## 60S ribosomal protein L37a (LDBPK_212190) in Leishmania donovani

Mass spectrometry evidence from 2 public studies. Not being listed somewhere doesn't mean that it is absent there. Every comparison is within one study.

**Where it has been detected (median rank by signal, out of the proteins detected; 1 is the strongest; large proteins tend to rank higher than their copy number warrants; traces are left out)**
* cultured cells — rank 510 of 5800 (2 studies, 190 to 840)
* axenic amastigotes — rank 1400 of 2500 (1 study)

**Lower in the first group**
* 24 h putrescine starvation vs putrescine-supplemented 0 h [Leishmania donovani ornithine decarboxylase deletion (del-odc) promastigotes]: 1.6x (n=3)
* 48 h putrescine starvation vs putrescine-supplemented 0 h [Leishmania donovani ornithine decarboxylase deletion (del-odc) promastigotes]: 2.5x (n=3)